**Bacillus subtilis Uncharacterized protein YkzE (ykzE) [O31659]**

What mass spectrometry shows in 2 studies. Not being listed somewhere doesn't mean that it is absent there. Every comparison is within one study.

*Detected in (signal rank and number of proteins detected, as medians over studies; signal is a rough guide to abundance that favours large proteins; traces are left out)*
- spores and germinating cells; #100 of 1500 (1 study)
- spores; #660 of 1300 (1 study)

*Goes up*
- moderate high-pressure superdormant spores vs initial dormant spores [spores of Bacillus subtilis strain PS533]: 2.8× (n=4)